# Targeted oxylipins in white adipose tissue of sedentary adult female F344 rats

White adipose tissue was taken from 6-month-old female Fischer 344 rats kept as sedentary controls in an endurance-training study; as controls they stood in a stationary treadmill lane on a schedule matching the trained rats. Oxylipins, the oxidised signalling products of polyunsaturated fatty acids made by cyclooxygenases, lipoxygenases and cytochrome P450 enzymes, were purified by solid-phase extraction and measured with a targeted panel.

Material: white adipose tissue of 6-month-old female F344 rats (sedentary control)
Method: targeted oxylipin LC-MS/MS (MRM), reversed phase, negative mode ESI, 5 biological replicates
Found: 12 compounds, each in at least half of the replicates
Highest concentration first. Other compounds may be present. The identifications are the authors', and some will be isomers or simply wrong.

PGE2; 9-HOTrE; 13-HpODE; 13-HODE; 9-HETE; 11,12-EpETrE; 9-HODE; 12-HETE; 9,10-DiHOME; 13-oxoODE; 5-HETE; 8,9-EpETrE.

The cyclooxygenase product PGE2 ranks highest among the measured oxylipins. The alpha-linolenic acid product 9-HOTrE follows, then the linoleic acid-derived 13-HpODE and 13-HODE. The hydroperoxide 13-HpODE is chemically unstable, so part of its signal may come from oxidation after collection.